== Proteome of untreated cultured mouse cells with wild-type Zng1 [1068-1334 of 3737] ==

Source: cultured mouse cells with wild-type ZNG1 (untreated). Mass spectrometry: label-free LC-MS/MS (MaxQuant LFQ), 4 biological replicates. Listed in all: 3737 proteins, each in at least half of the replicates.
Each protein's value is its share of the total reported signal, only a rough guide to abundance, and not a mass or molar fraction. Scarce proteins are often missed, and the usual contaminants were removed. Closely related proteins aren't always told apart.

Map2k4 (Dual specificity mitogen-activated protein kinase kinase 4): 0.015%; Arpc2 (Actin-related protein 2/3 complex subunit 2): 0.015%; Arpc5 (Actin-related protein 2/3 complex subunit 5): 0.015%; Sumo1 (Small ubiquitin-related modifier 1): 0.015%; Cast (Calpastatin): 0.015%; Sar1b (Small COPII coat GTPase SAR1B): 0.015%; Rae1 (mRNA export factor): 0.015%; Ufm1 (Ubiquitin-fold modifier 1): 0.015%; Gsta3 (Glutathione S-transferase A3): 0.015%; Atp6v1e1 (V-type proton ATPase subunit E 1): 0.015%; Cnpy2 (Protein canopy homolog 2): 0.015%; Prpsap2 (Phosphoribosyl pyrophosphate synthase-associated protein 2): 0.015%; Ctbp2 (C-terminal-binding protein 2): 0.015%; Ktn1 (Kinectin): 0.015%; Hacd3 (Very-long-chain (3R)-3-hydroxyacyl-CoA dehydratase 3): 0.015%; Psap (Prosaposin): 0.015%; Picalm (Phosphatidylinositol-binding clathrin assembly protein): 0.015%; Hcfc1 (Host cell factor 1): 0.015%; Cluh (Clustered mitochondria protein homolog): 0.015%; Prpf31 (U4/U6 small nuclear ribonucleoprotein Prp31): 0.015%; Naa15 (N-alpha-acetyltransferase 15, NatA auxiliary subunit): 0.015%; Rnpep (Aminopeptidase B): 0.015%; Hspa14 (Heat shock 70 kDa protein 14): 0.015%; Larp1 (La-related protein 1): 0.015%; Rpa3 (Replication protein A 14 kDa subunit): 0.015%; Skic8 (Superkiller complex protein 8): 0.015%; Pttg1ip (Pituitary tumor-transforming gene 1 protein-interacting protein): 0.015%.
Tomm70 (Mitochondrial import receptor subunit TOM70): 0.015%; Tfg (TFG protein): 0.015%; Rbm25 (RNA-binding protein 25): 0.015%; Ppil3 (Peptidyl-prolyl cis-trans isomerase-like 3): 0.015%; Tomm34 (Mitochondrial import receptor subunit TOM34): 0.015%; Cmpk1 (UMP-CMP kinase): 0.015%; Dynll1 (Dynein light chain 1, cytoplasmic): 0.015%; Nudt5 (ADP-sugar pyrophosphatase): 0.015%; Tjp1 (Tight junction protein 1): 0.015%; Ube2c (Ubiquitin-conjugating enzyme E2 C): 0.015%; Zmpste24 (CAAX prenyl protease 1 homolog): 0.015%; Slc16a1 (Monocarboxylate transporter 1): 0.015%; Get3 (ATPase GET3): 0.015%; Septin9 (Septin-9): 0.015%; Timm50 (Mitochondrial import inner membrane translocase subunit TIM50): 0.015%; Dnajc3 (DnaJ homolog subfamily C member 3): 0.014%; Plscr1 (Phospholipid scramblase 1): 0.014%; Ogfr (Opioid growth factor receptor): 0.014%; Nans (N-acetylneuraminate-9-phosphate synthase): 0.014%; Nufip2 (FMR1-interacting protein NUFIP2): 0.014%; Letm1 (Mitochondrial proton/calcium exchanger protein): 0.014%; Edc4 (Enhancer of mRNA-decapping protein 4): 0.014%; Far1 (Fatty acyl-CoA reductase 1): 0.014%; Akap8 (A-kinase anchor protein 8): 0.014%; Znf207 (BUB3-interacting and GLEBS motif-containing protein ZNF207): 0.014%; Pacsin2 (Protein kinase C and casein kinase substrate in neurons protein 2): 0.014%; Igf2bp3 (Insulin-like growth factor 2 mRNA-binding protein 3): 0.014%.
Msto1 (Protein misato homolog 1): 0.014%; Ddt (D-dopachrome decarboxylase): 0.014%; Ckap5 (Cytoskeleton-associated protein 5): 0.014%; Sucla2 (Succinate--CoA ligase [ADP-forming] subunit beta, mitochondrial): 0.014%; Atp6v1c1 (V-type proton ATPase subunit C 1): 0.014%; Usp39 (Ubiquitin carboxyl-terminal hydrolase 39): 0.014%; Dnajb11 (DnaJ homolog subfamily B member 11): 0.014%; Xrn2 (5'-3' exoribonuclease 2): 0.014%; Emb (Embigin): 0.014%; Srpk1 (SRSF protein kinase 1): 0.014%; Hadhb (Trifunctional enzyme subunit beta, mitochondrial): 0.014%; Cops6 (COP9 signalosome complex subunit 6): 0.014%; Oxct1 (Succinyl-CoA:3-ketoacid coenzyme A transferase 1, mitochondrial): 0.014%; Me1 (NADP-dependent malic enzyme): 0.014%; Sf3a2 (Splicing factor 3A subunit 2): 0.014%; Dnm1l (Dynamin-1-like protein): 0.014%; Ubxn1 (UBX domain-containing protein 1): 0.014%; Fam98b (Protein FAM98B): 0.014%; Cpne3 (Copine-3): 0.014%; Trip10 (Cdc42-interacting protein 4): 0.014%; Tmem43 (Transmembrane protein 43): 0.014%; Epha2 (Ephrin type-A receptor 2): 0.014%; M6pr (Cation-dependent mannose-6-phosphate receptor): 0.014%; Sdhb (Succinate dehydrogenase [ubiquinone] iron-sulfur subunit, mitochondrial): 0.014%; Lrrc47 (Leucine-rich repeat-containing protein 47): 0.014%; Mvd (Diphosphomevalonate decarboxylase): 0.014%; Arfip1 (Arfaptin-1): 0.014%.
Polr1c (DNA-directed RNA polymerases I and III subunit RPAC1): 0.014%; G3bp2 (Ras GTPase-activating protein-binding protein 2): 0.014%; Psmf1 (Proteasome inhibitor PI31 subunit): 0.014%; Emc1 (ER membrane protein complex subunit 1): 0.014%; Clns1a (Methylosome subunit pICln): 0.014%; Plxnb2 (Plexin-B2): 0.014%; Pygb (Glycogen phosphorylase, brain form): 0.014%; Ythdf3 (YTH domain-containing family protein 3): 0.014%; Atad3a (ATPase family AAA domain-containing protein 3A): 0.014%; Vps29 (Vacuolar protein sorting-associated protein 29): 0.014%; Ndufs3 (NADH dehydrogenase [ubiquinone] iron-sulfur protein 3, mitochondrial): 0.014%; Nup62 (Nuclear pore glycoprotein p62): 0.014%; Ipo4 (Importin-4): 0.014%; Bag2 (BAG family molecular chaperone regulator 2): 0.014%; Ufd1 (Ubiquitin recognition factor in ER-associated degradation protein 1): 0.014%; Eif2b4 (Translation initiation factor eIF2B subunit delta): 0.014%; Ilk (Scaffold protein ILK): 0.014%; Cherp (Calcium homeostasis endoplasmic reticulum protein): 0.014%; Grwd1 (Glutamate-rich WD repeat-containing protein 1): 0.014%; Arl3 (ADP-ribosylation factor-like protein 3): 0.014%; Ddx47 (Probable ATP-dependent RNA helicase DDX47): 0.014%; Oxsr1 (Serine/threonine-protein kinase OSR1): 0.014%; Snx1 (Sorting nexin-1): 0.014%; Ebp (3-beta-hydroxysteroid-Delta(8),Delta(7)-isomerase): 0.013%; Aldh9a1 (4-trimethylaminobutyraldehyde dehydrogenase): 0.013%; Fip1l1 (Pre-mRNA 3'-end-processing factor FIP1): 0.013%; Ppat (Amidophosphoribosyltransferase): 0.013%.
Ndufa8 (NADH dehydrogenase [ubiquinone] 1 alpha subcomplex subunit 8): 0.013%; Pafah1b3 (Platelet-activating factor acetylhydrolase IB subunit alpha1): 0.013%; Nxn (Nucleoredoxin): 0.013%; Oat (Ornithine aminotransferase, mitochondrial): 0.013%; Bax (Apoptosis regulator BAX): 0.013%; Uggt1 (UDP-glucose:glycoprotein glucosyltransferase 1): 0.013%; Sf3a1 (Splicing factor 3A subunit 1): 0.013%; Chchd2 (Coiled-coil-helix-coiled-coil-helix domain-containing protein 2): 0.013%; Sh3glb1 (Endophilin-B1): 0.013%; Dad1 (Dolichyl-diphosphooligosaccharide--protein glycosyltransferase subunit DAD1): 0.013%; Tmod3 (Tropomodulin-3): 0.013%; Stmn1 (Stathmin): 0.013%; Phyhipl (Phytanoyl-CoA hydroxylase-interacting protein-like): 0.013%; Sqor (Sulfide:quinone oxidoreductase, mitochondrial): 0.013%; Stat3 (Signal transducer and activator of transcription 3): 0.013%; Cyrib (CYFIP-related Rac1 interactor B): 0.013%; Rab18 (Ras-related protein Rab-18): 0.013%; Ubqln2 (Ubiquilin-2): 0.013%; Ftsj3 (pre-rRNA 2'-O-ribose RNA methyltransferase FTSJ3): 0.013%; Eppk1 (Epiplakin): 0.013%; Gnpnat1 (Glucosamine 6-phosphate N-acetyltransferase): 0.013%; Bud31 (Protein BUD31 homolog): 0.013%; Ddx19a (ATP-dependent RNA helicase DDX19A): 0.013%; Hspbp1 (Hsp70-binding protein 1): 0.013%; Vta1 (Vacuolar protein sorting-associated protein VTA1 homolog): 0.013%; Fxr2 (RNA-binding protein FXR2): 0.013%; Tacstd2 (Tumor-associated calcium signal transducer 2): 0.013%.
Suclg1 (Succinate--CoA ligase [ADP/GDP-forming] subunit alpha, mitochondrial): 0.013%; Cops7a (COP9 signalosome complex subunit 7a): 0.013%; Dnpep (Aspartyl aminopeptidase): 0.013%; Slc25a20 (Mitochondrial carnitine/acylcarnitine carrier protein): 0.013%; Trnt1 (CCA tRNA nucleotidyltransferase 1, mitochondrial): 0.013%; Emd (Emerin): 0.013%; Irf2bpl (Probable E3 ubiquitin-protein ligase IRF2BPL): 0.013%; Ppp1r7 (Protein phosphatase 1 regulatory subunit 7): 0.013%; Timm44 (Mitochondrial import inner membrane translocase subunit TIM44): 0.013%; Map2k2 (Dual specificity mitogen-activated protein kinase kinase 2): 0.013%; Micos13 (MICOS complex subunit MIC13): 0.013%; Hpcal1 (Hippocalcin-like protein 1): 0.013%; Arfgef1 (Brefeldin A-inhibited guanine nucleotide-exchange protein 1): 0.013%; Snw1 (SNW domain-containing protein 1): 0.013%; Cxadr (Coxsackievirus and adenovirus receptor homolog): 0.013%; Sgta (Small glutamine-rich tetratricopeptide repeat-containing protein alpha): 0.013%; Gtf2f2 (General transcription factor IIF subunit 2): 0.013%; Lrrc40 (Leucine-rich repeat-containing protein 40): 0.013%; Ncapd2 (Condensin complex subunit 1): 0.013%; Ecpas (Proteasome adapter and scaffold protein ECM29): 0.013%; Slc16a3 (Monocarboxylate transporter 4): 0.013%; Qki (KH domain-containing RNA-binding protein QKI): 0.013%; Tmx1 (Thioredoxin-related transmembrane protein 1): 0.013%; Dhrs7b (Dehydrogenase/reductase SDR family member 7B): 0.013%; Igbp1 (Immunoglobulin-binding protein 1): 0.013%; Top2a (DNA topoisomerase 2-alpha): 0.013%; Snrnp40 (U5 small nuclear ribonucleoprotein 40 kDa protein): 0.013%.
Uqcrb (Cytochrome b-c1 complex subunit 7): 0.013%; Arpc3 (Actin-related protein 2/3 complex subunit 3): 0.013%; Rfc2 (Replication factor C subunit 2): 0.013%; Stub1 (E3 ubiquitin-protein ligase CHIP): 0.013%; Misp (Mitotic interactor and substrate of PLK1): 0.013%; Tsr1 (Pre-rRNA-processing protein TSR1 homolog): 0.013%; Niban2 (Protein Niban 2): 0.013%; Zc3h15 (Zinc finger CCCH domain-containing protein 15): 0.013%; Spr (Sepiapterin reductase): 0.013%; Aldh18a1 (Delta-1-pyrroline-5-carboxylate synthase): 0.013%; Cdk2 (Cyclin-dependent kinase 2): 0.013%; Kpna6 (Importin subunit alpha-7): 0.013%; Sfxn1 (Sideroflexin-1): 0.013%; Peg3 (Paternally-expressed gene 3 protein): 0.013%; Pmm2 (Phosphomannomutase 2): 0.013%; Tes (Testin): 0.013%; Nup50 (Nuclear pore complex protein Nup50): 0.013%; Egfr (Epidermal growth factor receptor): 0.013%; Wdr12 (Ribosome biogenesis protein WDR12): 0.013%; Tmsb10 (Thymosin beta-10): 0.013%; Psip1 (PC4 and SFRS1-interacting protein): 0.012%; Marcksl1 (MARCKS-related protein): 0.012%; Arhgef1 (Rho guanine nucleotide exchange factor 1): 0.012%; Ptpn23 (Tyrosine-protein phosphatase non-receptor type 23): 0.012%; Ppp1cc (Serine/threonine-protein phosphatase PP1-gamma catalytic subunit): 0.012%; Gorasp2 (Golgi reassembly-stacking protein 2): 0.012%; Aldh3a2 (Aldehyde dehydrogenase family 3 member A2): 0.012%.
Arf5 (ADP-ribosylation factor 5): 0.012%; Acadl (Long-chain specific acyl-CoA dehydrogenase, mitochondrial): 0.012%; Prkaa1 (5'-AMP-activated protein kinase catalytic subunit alpha-1): 0.012%; Atxn2l (Ataxin-2-like protein): 0.012%; Lman2 (Vesicular integral-membrane protein VIP36): 0.012%; Cers2 (Ceramide synthase 2): 0.012%; Mthfd2 (Bifunctional methylenetetrahydrofolate dehydrogenase/cyclohydrolase, mitochondrial): 0.012%; Clint1 (Clathrin interactor 1): 0.012%; Ddx23 (Probable ATP-dependent RNA helicase DDX23): 0.012%; Mrto4 (mRNA turnover protein 4 homolog): 0.012%; Aip (AH receptor-interacting protein): 0.012%; Nes (Nestin): 0.012%; Smarca5 (SWI/SNF-related matrix-associated actin-dependent regulator of chromatin subfamily A member 5): 0.012%; Psme2 (Proteasome activator complex subunit 2): 0.012%; Hmga1 (High mobility group protein HMG-I/HMG-Y): 0.012%; Pin1 (Peptidyl-prolyl cis-trans isomerase NIMA-interacting 1): 0.012%; Gcat (2-amino-3-ketobutyrate coenzyme A ligase, mitochondrial): 0.012%; Plaa (Phospholipase A-2-activating protein): 0.012%; Tcof1 (Treacle protein): 0.012%; Tyms (Thymidylate synthase): 0.012%; Cox7a2l (Cytochrome c oxidase subunit 7A2-like, mitochondrial): 0.012%; Agps (Alkyldihydroxyacetonephosphate synthase, peroxisomal): 0.012%; Grsf1 (G-rich sequence factor 1): 0.012%; Afdn (Afadin): 0.012%; Gnai3 (Guanine nucleotide-binding protein G(i) subunit alpha-3): 0.012%; Cog4 (Conserved oligomeric Golgi complex subunit 4): 0.012%; Rbm14 (RNA-binding protein 14): 0.012%.
Ykt6 (Synaptobrevin homolog YKT6): 0.012%; Psmd9 (26S proteasome non-ATPase regulatory subunit 9): 0.012%; Ptbp3 (Polypyrimidine tract-binding protein 3): 0.012%; Acaa2 (3-ketoacyl-CoA thiolase, mitochondrial): 0.012%; Gsk3b (Glycogen synthase kinase-3 beta): 0.012%; Usp7 (Ubiquitin carboxyl-terminal hydrolase 7): 0.012%; Srsf11 (Serine and arginine-rich splicing factor 11): 0.012%; Glrx5 (Glutaredoxin-related protein 5, mitochondrial): 0.012%; Atp6v1h (V-type proton ATPase subunit H): 0.012%; Eif2b3 (Translation initiation factor eIF2B subunit gamma): 0.012%; Pxn (Paxillin): 0.012%; Pop1 (Processing of precursor 1, ribonuclease P/MRP family, (S. cerevisiae)): 0.012%; Tacc3 (Transforming acidic coiled-coil-containing protein 3): 0.012%; H1-0 (Histone H1.0): 0.012%; Wbp2 (WW domain-binding protein 2): 0.012%; Papola (Poly(A) polymerase alpha): 0.012%; Mtdh (Protein LYRIC): 0.012%; Ppp2r2a (Serine/threonine-protein phosphatase 2A 55 kDa regulatory subunit B alpha isoform): 0.012%; Rfc3 (Replication factor C subunit 3): 0.012%; P10404 (MLV-related proviral Env polyprotein): 0.012%; Mat2b (Methionine adenosyltransferase 2 subunit beta): 0.012%; Srrm1 (Serine/arginine repetitive matrix protein 1): 0.012%; Smad2 (Mothers against decapentaplegic homolog 2): 0.012%; Pitrm1 (Presequence protease, mitochondrial): 0.012%; Sec63 (Translocation protein SEC63 homolog): 0.012%; Faf2 (FAS-associated factor 2): 0.012%; Timm23 (Mitochondrial import inner membrane translocase subunit Tim23): 0.012%.
Pgls (6-phosphogluconolactonase): 0.012%; Arf6 (ADP-ribosylation factor 6): 0.012%; Hsd17b4 (Peroxisomal multifunctional enzyme type 2): 0.012%; Dcakd (Dephospho-CoA kinase domain-containing protein): 0.012%; Rpa1 (Replication protein A 70 kDa DNA-binding subunit): 0.012%; Ndufa10 (NADH dehydrogenase [ubiquinone] 1 alpha subcomplex subunit 10, mitochondrial): 0.012%; Rcn2 (Reticulocalbin-2): 0.012%; Smarcc1 (SWI/SNF complex subunit SMARCC1): 0.012%; Plrg1 (Pleiotropic regulator 1): 0.012%; Arhgap1 (Rho GTPase-activating protein 1): 0.012%; Nup35 (Nucleoporin NUP35): 0.012%; Pelp1 (Proline-, glutamic acid- and leucine-rich protein 1): 0.012%; Hmox2 (Heme oxygenase 2): 0.012%; Slc2a1 (Solute carrier family 2, facilitated glucose transporter member 1): 0.012%; Stt3a (Dolichyl-diphosphooligosaccharide--protein glycosyltransferase subunit STT3A): 0.011%; Pdcd5 (Programmed cell death protein 5): 0.011%; Sdad1 (Protein SDA1 homolog): 0.011%; Ndufs4 (NADH dehydrogenase [ubiquinone] iron-sulfur protein 4, mitochondrial): 0.011%; Mvp (Major vault protein): 0.011%; Ppp1r2 (Protein phosphatase inhibitor 2): 0.011%; Suclg2 (Succinate--CoA ligase [GDP-forming] subunit beta, mitochondrial): 0.011%; Tmed7 (Transmembrane emp24 domain-containing protein 7): 0.011%; Pigs (GPI-anchor transamidase component PIGS): 0.011%; Trim25 (E3 ubiquitin/ISG15 ligase TRIM25): 0.011%.